## PSMB7, Proteasome subunit beta type-7 in Homo sapiens [Q99436] (entries 1 to 269 of 1077)

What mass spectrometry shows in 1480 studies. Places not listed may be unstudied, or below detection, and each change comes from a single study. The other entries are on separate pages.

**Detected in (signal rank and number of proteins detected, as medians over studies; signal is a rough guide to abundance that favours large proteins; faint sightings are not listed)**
  telencephalic organoids — no. 210 of 5900 (1 study)
  BLM cells — no. 320 of 7700 (1 study)
  mesangial cells — no. 320 of 6800 (1 study)
  stratum corneum — no. 240 of 3500 (1 study)
  SK-MEL-147 cells — no. 360 of 8000 (1 study)
  DU145 cells — no. 330 of 6200 (2 studies, 250 to 400)
  Huh-7 Lunet cells — no. 220 of 2700 (1 study)
  neurons — no. 340 of 5800 (1 study)
  mammary xenograft tumor (Homo sapiens with Mus musculus) — no. 410 of 8100 (1 study)
  double-positive cells — no. 350 of 5800 (1 study)
  PANC-1 and stellate cell co-culture — no. 230 of 2200 (1 study)
  aortic smooth muscle cells — no. 370 of 5300 (1 study)
  KM12SM cells — no. 420 of 6700 (1 study)
  trophectoderm-like cells — no. 480 of 8600 (1 study)
  KM12C cells — no. 430 of 6800 (1 study)
  induced neurons — no. 410 of 5900 (5 studies, 83 to 1100)
  NCI-H2030 cells — no. 400 of 5600 (2 studies, 310 to 500)
  NLF cells — no. 330 of 3600 (1 study)
  urothelial cells — no. 480 of 7500 (1 study)
  LPS141 cells — no. 460 of 6600 (1 study)
  NBL-S cells — no. 350 of 3900 (1 study)
  sweat — no. 170 of 920 (2 studies, 170 to 180)
  urothelial cells (Homo sapiens with BK polyomavirus) — no. 500 of 7500 (1 study)
  IMR-90 cells — no. 500 of 7500 (1 study)
  NIH:OVCAR-3 cells — no. 410 of 4900 (1 study)
  IGROV1 cells — no. 420 of 5200 (1 study)
  iPSC-derived midbrain dopaminergic neurons — no. 480 of 6800 (2 studies, 430 to 540)
  iPSC-derived dopaminergic neurons — no. 550 of 8800 (1 study)
  sperm — no. 340 of 3300 (8 studies, middle half 230 to 590)
  ES-2 cells — no. 420 of 4800 (1 study)
  SKOV3-IP1 cells — no. 480 of 6300 (1 study)
  SK-MEL-2 cells — no. 490 of 6600 (1 study)
  Ewing sarcoma cells — no. 520 of 7300 (1 study)
  intestinal epithelial cell monolayers — no. 460 of 5500 (1 study)
  follicular fluid — no. 200 of 980 (1 study)
  MAST109 cells — no. 590 of 8700 (1 study)
  lymphoma cell lines — no. 610 of 9100 (1 study)
  Mast97 cells — no. 600 of 8700 (1 study)
  Jurkat cells — no. 470 of 5000 (20 studies, middle half 320 to 720)
  LS180 cells — no. 690 of 11000 (1 study)
  renal proximal tubular epithelial cells — no. 580 of 7500 (1 study)
  A549-ACE2 cells (Homo sapiens with Severe acute respiratory syndrome-related coronavirus) — no. 510 of 5700 (1 study)
  SQ20B cells — no. 380 of 3200 (1 study)
  QH cells — no. 400 of 3500 (1 study)
  differentiated neurons — no. 380 of 3200 (1 study)
  SCC61 cells — no. 390 of 3300 (1 study)
  Huh7 xenograft tumor (Homo sapiens with Mus musculus) — no. 460 of 4400 (1 study)
  renal proximal tubular epithelial cells (Homo sapiens with BK polyomavirus) — no. 600 of 7500 (1 study)
  H1792 cells — no. 370 of 2900 (1 study)
  A549-ACE2 cells (Homo sapiens with Severe acute respiratory syndrome coronavirus 2) — no. 530 of 5700 (3 studies, 500 to 1600)
  HEK293 Flp-In cells — no. 650 of 8400 (1 study)
  reticulocytes — no. 240 of 1200 (1 study)
  iPSC-derived cardiomyocyte differentiation culture — no. 470 of 4400 (1 study)
  KURAMOCHI cells — no. 510 of 5100 (1 study)
  red blood cells — no. 190 of 650 (6 studies, 150 to 220)
  JHOC-5 cells — no. 600 of 6900 (2 studies, 490 to 720)
  Huh7 cells (Homo sapiens with SARS coronavirus) — no. 590 of 6500 (1 study)
  iPSC-derived midbrain progenitor cells — no. 600 of 6700 (1 study)
  neuroepithelial stem cells — no. 420 of 3200 (1 study)
  LNCaP AI cells — no. 610 of 6700 (1 study)
  JSQ-3 cells — no. 430 of 3300 (1 study)
  RERF-LC-KJ cells — no. 430 of 3300 (1 study)
  RMG-1 cells — no. 380 of 2500 (1 study)
  OCI-AML2 cells — no. 540 of 5200 (2 studies, 330 to 760)
  A549-ACE2 cells — no. 570 of 5700 (3 studies, 530 to 1600)
  pancreatic stellate cells — no. 390 of 2600 (2 studies, 280 to 500)
  A2780 cells — no. 600 of 6100 (4 studies, 310 to 860)
  endothelial colony forming cells — no. 700 of 8300 (1 study)
  hematopoietic stem cells — no. 460 of 3500 (1 study)
  lentoid bodies — no. 740 of 8700 (1 study)
  SK-N-BE(2) cells — no. 640 of 6600 (2 studies, 420 to 860)
  WM239A cells — no. 670 of 7200 (1 study)
  HEK293T cells (Homo sapiens with Severe acute respiratory syndrome coronavirus 2) — no. 580 of 5200 (1 study)
  KCNR cells — no. 750 of 8700 (1 study)
  mammary epithelial and breast cancer cell lines — no. 530 of 4300 (1 study)
  VCaP cells — no. 640 of 6300 (2 studies, 580 to 700)
  BE(2)-C cells — no. 600 of 5400 (2 studies, 590 to 610)
  HD-MB03 cells — no. 540 of 4300 (2 studies, 480 to 600)
  HT-1080 cells — no. 580 of 5000 (5 studies, 470 to 2100)
  astrocytes (Homo sapiens with Severe acute respiratory syndrome coronavirus 2) — no. 620 of 5600 (1 study)
  pericytes (Homo sapiens with Human immunodeficiency virus 1 with Severe acute respiratory syndrome coronavirus 2) — no. 670 of 6500 (1 study)
  low-grade serous ovarian carcinoma cell lines — no. 620 of 5500 (1 study)
  brain endothelial cells — no. 770 of 8500 (1 study)
  pericytes — no. 680 of 6500 (1 study)
  pluripotent stem cell-derived neurons — no. 530 of 4100 (1 study)
  BxPC-3 cells — no. 480 of 3300 (3 studies, 480 to 820)
  hTERT RPE-1 cells — no. 710 of 7100 (3 studies, 690 to 1700)
  OVSAHO cells — no. 590 of 5000 (1 study)
  EA.hy926 cells — no. 750 of 7900 (2 studies, 620 to 880)
  U937 cells — no. 620 of 5400 (6 studies, 390 to 1700)
  K562 cells — no. 650 of 5900 (23 studies, middle half 450 to 780)
  HaCaT cells (Homo sapiens with Human alphaherpesvirus 1) — no. 640 of 5800 (1 study)
  bronchial epithelial cells (Homo sapiens with Severe acute respiratory syndrome coronavirus 2) — no. 620 of 5400 (1 study)
  kidney endothelial cells — no. 790 of 8500 (1 study)
  bronchial epithelial cells (Homo sapiens with Severe acute respiratory syndrome-related coronavirus) — no. 630 of 5400 (1 study)
  colon cancer cells — no. 670 of 6100 (1 study)
  A431 cells — no. 680 of 6200 (4 studies, 350 to 1000)
  OECM-1 cells — no. 700 of 6700 (1 study)
  Flp-In 293 cells — no. 750 of 7700 (1 study)
  iPSC-derived myoblasts — no. 650 of 5700 (1 study)
  astrocytes (Homo sapiens with Human immunodeficiency virus 1 with Severe acute respiratory syndrome coronavirus 2) — no. 650 of 5600 (1 study)
  lung endothelial cells — no. 800 of 8500 (1 study)
  NCI-H1975 cells — no. 640 of 5500 (2 studies, 380 to 900)
  cultured cancer cells — no. 790 of 8300 (1 study)
  skin organoid epidermis — no. 730 of 7100 (1 study)
  organotypic epidermis — no. 710 of 6700 (1 study)
  skeletal muscle fibers — no. 410 of 2200 (7 studies, 210 to 1100)
  A549 cells (Homo sapiens with Influenza B virus) — no. 640 of 5300 (1 study)
  ERα-CALUX cells — no. 600 of 4700 (1 study)
  SW1463 cells — no. 820 of 8600 (1 study)
  Kasumi-1 cells — no. 600 of 4500 (3 studies, 390 to 1100)
  pericytes (Homo sapiens with Severe acute respiratory syndrome coronavirus 2) — no. 720 of 6500 (1 study)
  Panc-1 cells — no. 660 of 5600 (8 studies, middle half 590 to 900)
  bone marrow mesenchymal progenitor cells — no. 520 of 3500 (1 study)
  iPSC-derived astrocytes (Homo sapiens with JC polyomavirus) — no. 780 of 7600 (1 study)
  GP2d cells — no. 700 of 6200 (1 study)
  2-cell embryo — no. 700 of 6100 (1 study)
  SIG-M5 cells — no. 690 of 5800 (1 study)
  SH-SY5Y cells — no. 770 of 7100 (16 studies, middle half 570 to 980)
  SET-2 cells — no. 700 of 5900 (1 study)
  A375 cells — no. 680 of 5500 (15 studies, middle half 530 to 870)
  blood outgrowth endothelial cells — no. 840 of 8300 (1 study)
  MM6 cells — no. 710 of 5900 (1 study)
  liver endothelial cells — no. 850 of 8400 (1 study)
  kidney tubular epithelial cells — no. 890 of 9200 (1 study)
  CaOV3 cells — no. 660 of 5000 (1 study)
  HPNE cells — no. 650 of 4900 (1 study)
  prostate cancer organoids — no. 790 of 7100 (1 study)
  Mono-Mac-6 cells — no. 720 of 6000 (1 study)
  OMM2.5 cells — no. 540 of 3400 (1 study)
  OVCAR-3 cells — no. 810 of 7300 (3 studies, 570 to 3200)
  A549 cells (Homo sapiens with Influenza A virus) — no. 800 of 7100 (4 studies, 560 to 1700)
  blastocyst — no. 720 of 5800 (1 study)
  valve interstitial cells — no. 830 of 7600 (1 study)
  pancreatic duct-like organoids — no. 690 of 5200 (2 studies, 670 to 700)
  HCC1937 cells — no. 610 of 4100 (1 study)
  imBMEP-A cells — no. 570 of 3500 (1 study)
  MV4-11 cells — no. 760 of 6300 (6 studies, 440 to 910)
  hESC-derived organoids — no. 810 of 7200 (1 study)
  MDA-MB-415 cells — no. 610 of 4000 (1 study)
  microglia — no. 820 of 7200 (1 study)
  OMM2.3 cells — no. 560 of 3300 (1 study)
  melanoma — no. 830 of 7300 (3 studies, 130 to 1800)
  astrocytes — no. 670 of 4800 (2 studies, 640 to 710)
  HFFF-TERT fibroblasts — no. 810 of 6900 (2 studies, 720 to 900)
  synovial fibroblasts — no. 620 of 4100 (2 studies, 430 to 820)
  SK-N-SH cells (Homo sapiens with Severe acute respiratory syndrome coronavirus 2) — no. 670 of 4600 (1 study)
  HFF-1 cells (Homo sapiens with Human betaherpesvirus 5) — no. 700 of 5100 (1 study)
  MFM223 and MDA-MB-231 cells — no. 820 of 6900 (1 study)
  HAP1 cells — no. 820 of 7000 (12 studies, middle half 550 to 1100)
  DKFZ-BT40 cells — no. 740 of 5600 (1 study)
  ABC-1 cells — no. 570 of 3300 (1 study)
  limbal epithelial stem cells — no. 630 of 4100 (1 study)
  ChiPS4 cells — no. 610 of 3900 (1 study)
  A549 cells — no. 780 of 6200 (33 studies, middle half 600 to 1100)
  KM12L4a cells — no. 750 of 5600 (1 study)
  HUVEC — no. 790 of 6300 (6 studies, 440 to 1400)
  cardiac endothelial cells — no. 910 of 8400 (1 study)
  HFFF-TERT fibroblasts (Homo sapiens with Vaccinia virus) — no. 830 of 6900 (2 studies, 780 to 890)
  HFF-1 cells — no. 680 of 4700 (4 studies, 560 to 880)
  DAOY cells — no. 770 of 5900 (2 studies, 730 to 810)
  WM-266-4 cells — no. 500 of 2500 (1 study)
  DLD-1 cells — no. 650 of 4200 (8 studies, middle half 610 to 740)
  EOL-1 cells — no. 770 of 5900 (1 study)
  1321N1 cells — no. 1100 of 11000 (1 study)
  neural stem cell spheroids — no. 520 of 2600 (1 study)
  intestinal organoid monolayers (Homo sapiens with microbial community) — no. 810 of 6300 (1 study)
  HFFF2 cells (Homo sapiens with Human betaherpesvirus 5) — no. 840 of 6800 (1 study)
  KMS-34 cells — no. 690 of 4700 (1 study)
  H1944 cells — no. 520 of 2700 (1 study)
  Huh7 cells (Homo sapiens with Poliovirus) — no. 430 of 1800 (1 study)
  cholangiocytes — no. 880 of 7500 (1 study)
  Huh7 cells (Homo sapiens with Zika virus) — no. 440 of 1800 (1 study)
  Ewing sarcoma xenograft tumors (Homo sapiens with Mus musculus) — no. 770 of 5600 (1 study)
  HK-2 cells (Homo sapiens with Severe acute respiratory syndrome coronavirus 2) — no. 680 of 4300 (1 study)
  liver spheroids — no. 790 of 5900 (1 study)
  HEL92.1.7 cells — no. 790 of 5800 (1 study)
  AGS cells — no. 750 of 5300 (3 studies, 650 to 1000)
  brain organoids (Homo sapiens with Oropouche virus) — no. 750 of 5200 (1 study)
  143B cells — no. 700 of 4500 (1 study)
  KG-1a cells — no. 800 of 6000 (1 study)
  cultured adipocytes — no. 810 of 6000 (1 study)
  T-ALL cells — no. 720 of 4800 (2 studies, 520 to 920)
  Huh1 cells — no. 800 of 5900 (2 studies, 610 to 990)
  Ramos cells — no. 700 of 4500 (5 studies, 590 to 970)
  SEM cells — no. 950 of 8100 (1 study)
  PLB-985 cells — no. 810 of 5900 (1 study)
  semen — no. 440 of 1800 (1 study)
  synovial membrane — no. 880 of 7000 (1 study)
  germinal vesicle oocytes — no. 820 of 6000 (1 study)
  UT-7 cells — no. 810 of 5900 (1 study)
  MelJuSo cells — no. 750 of 5000 (2 studies, 730 to 780)
  AML cells — no. 820 of 6000 (3 studies, 760 to 2600)
  aortic endothelial cells — no. 830 of 6100 (2 studies, 820 to 850)
  menstrual blood-derived mesenchymal stem cells — no. 380 of 1300 (1 study)
  HEK293 cells — no. 800 of 5500 (51 studies, middle half 570 to 1000)
  type 2 skeletal muscle fibers — no. 470 of 1900 (1 study)
  T24 cells — no. 590 of 3000 (3 studies, 46 to 980)
  exocrine pancreas — no. 820 of 5800 (2 studies, 710 to 930)
  HLE-B3 cells — no. 740 of 4600 (1 study)
  LS1034 cells — no. 960 of 7900 (1 study)
  liver sinusoidal endothelial cells — no. 900 of 6800 (1 study)
  choroid plexus organoids — no. 870 of 6300 (1 study)
  bone marrow mesenchymal stromal cells — no. 760 of 4800 (2 studies, 640 to 890)
  SNU-423 cells — no. 890 of 6600 (1 study)
  colorectal cancer organoids — no. 750 of 4600 (4 studies, 260 to 960)
  H9 embryonic stem cells — no. 750 of 4600 (1 study)
  AMO-1 cells — no. 700 of 3900 (2 studies, 470 to 920)
  SiHa cells (Homo sapiens with Human papillomavirus type 16) — no. 700 of 3900 (1 study)
  epidermal keratinocytes — no. 610 of 2900 (3 studies, 340 to 830)
  LX-2 cells — no. 950 of 7300 (2 studies, 910 to 1000)
  cortical organoids — no. 780 of 4800 (5 studies, 600 to 2000)
  T-REx-293 cells — no. 940 of 7100 (2 studies, 790 to 1100)
  SW480 cells — no. 900 of 6500 (9 studies, middle half 570 to 1000)
  LNCaP cells — no. 800 of 5000 (8 studies, middle half 630 to 920)
  trophectoderm stem cells — no. 620 of 3000 (1 study)
  PC-3 cells — no. 860 of 5800 (10 studies, middle half 680 to 1100)
  MCF-7 cells — no. 750 of 4400 (34 studies, middle half 620 to 1100)
  SK-N-BE(2) cells (Homo sapiens with Human alphaherpesvirus 3) — no. 850 of 5600 (1 study)
  primary hepatocytes — no. 800 of 4900 (3 studies, 780 to 990)
  Calu-3 cells (Homo sapiens with Severe acute respiratory syndrome coronavirus 2) — no. 980 of 7400 (4 studies, 550 to 1000)
  BEAS-2B cells — no. 570 of 2500 (3 studies, 220 to 630)
  A-498 cells — no. 840 of 5300 (2 studies, 670 to 1000)
  Huh7 cells — no. 960 of 7000 (12 studies, middle half 630 to 1500)
  SUM159PT cells — no. 860 of 5600 (5 studies, 360 to 3300)
  cartilage chondrocytes — no. 640 of 3100 (1 study)
  MCF10A cells — no. 770 of 4500 (10 studies, middle half 640 to 1000)
  stem cell-derived cardiomyocyte aggregates — no. 720 of 4000 (1 study)
  MIA PaCa-2 cells — no. 820 of 5100 (13 studies, middle half 580 to 1100)
  HT-29 cells — no. 980 of 7100 (6 studies, 670 to 1700)
  fibroblasts (Homo sapiens with human cytomegalovirus) — no. 940 of 6600 (1 study)
  EBC-1 cells — no. 820 of 5000 (2 studies, 750 to 900)
  HFFF-TERT fibroblasts (Homo sapiens with Human betaherpesvirus 5) — no. 980 of 7000 (2 studies, 640 to 1300)
  induced pluripotent stem cells — no. 990 of 7000 (20 studies, middle half 690 to 1500)
  OKF6/TERT1 cells — no. 760 of 4100 (1 study)
  HEK293T cells — no. 860 of 5300 (46 studies, middle half 690 to 1300)
  right ventricle myocardium — no. 610 of 2600 (1 study)
  RPMI-8226 cells — no. 930 of 6200 (2 studies, 920 to 950)
  HCT116 cells — no. 850 of 5100 (34 studies, middle half 710 to 1100)
  MOLM-13 cells — no. 830 of 4800 (4 studies, 650 to 1200)
  mesenchymal stem cells — no. 820 of 4800 (4 studies, 530 to 1200)
  OCI-AML5 cells — no. 910 of 5900 (1 study)
  enteroids — no. 950 of 6300 (1 study)
  BT-20 cells — no. 930 of 6000 (2 studies, 640 to 1200)
  KG-1 cells — no. 930 of 6000 (1 study)
  umbilical vein endothelial cells — no. 770 of 4100 (6 studies, 380 to 1100)
  Caco-2 cells (Homo sapiens with Severe acute respiratory syndrome coronavirus 2) — no. 850 of 5100 (4 studies, 820 to 1100)
  PL-21 cells — no. 910 of 5700 (1 study)
  iPSC-derived astrocytes — no. 990 of 6800 (4 studies, 770 to 1200)
  U1 cells (Homo sapiens with Human immunodeficiency virus 1) — no. 970 of 6400 (1 study)
  epithelial cells — no. 640 of 2900 (1 study)
  cerebral organoids — no. 910 of 5700 (8 studies, middle half 720 to 2100)
  HepG2 cells — no. 920 of 5800 (21 studies, middle half 530 to 1200)
  mature monocyte-derived dendritic cells (Homo sapiens with human herpesvirus 1) — no. 740 of 3800 (1 study)
  RCC4 cells — no. 960 of 6300 (1 study)
  epidermis — no. 520 of 1900 (3 studies, 510 to 620)
  left atrium — no. 880 of 5300 (1 study)
  H441 cells — no. 1100 of 7600 (3 studies, 870 to 1600)
  cytotrophoblast progenitor cells — no. 660 of 2900 (1 study)
  Huh7 cells (Homo sapiens with Dengue virus) — no. 520 of 1800 (1 study)
  HMEC-1 cells — no. 700 of 3300 (1 study)
  HaCaT cells — no. 700 of 3200 (8 studies, middle half 570 to 1000)
  SW620 cells — no. 870 of 5000 (6 studies, 400 to 1300)
  gingival epithelial cells — no. 410 of 1100 (1 study)
  2102Ep cells — no. 700 of 3200 (1 study)
  anterior lens capsule — no. 910 of 5500 (1 study)
  RD cells — no. 1100 of 7700 (2 studies, 730 to 1500)
  OCI-AML3 cells — no. 820 of 4300 (3 studies, 640 to 880)
  pelvis — no. 920 of 5400 (1 study)